## SM 18:1;O2/20:2

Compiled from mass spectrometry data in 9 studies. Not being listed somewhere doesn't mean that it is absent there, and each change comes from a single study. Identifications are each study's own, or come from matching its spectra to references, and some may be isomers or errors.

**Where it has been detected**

blood plasma (Homo sapiens); 1 study
esophagus (Homo sapiens); 1 study
T3M4 cells (Homo sapiens); 1 study
blood serum (Mus musculus); 1 study
liver (Mus musculus); 1 study
liver tumor (Mus musculus); 1 study
blood plasma (Mus musculus); 1 study
spleen (Myotis lucifugus); 1 study
spleen (Myotis lucifugus with Pseudogymnoascus destructans); 1 study
white adipose tissue (Myotis lucifugus); 1 study

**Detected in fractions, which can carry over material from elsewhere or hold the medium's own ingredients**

SH-SY5Y cells, endolysosomes (Homo sapiens); 1 study

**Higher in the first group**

long-chain triglyceride ketogenic diet vs control diet [plasma of mice bearing WM3311 human melanoma xenografts]: 1.9-fold (n=10)
LCT-MCT ketogenic diet vs control diet [plasma of mice bearing WM3311 human melanoma xenografts]: 1.6-fold (n=10)
high-fat diet vs chow diet, both with plain water [serum of adult male C57BL/6 mice]: 1.6-fold (n=11)

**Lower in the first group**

deoxycholic acid in drinking water vs plain water, both on chow diet [serum of adult male C57BL/6 mice]: 1.6-fold (n=11)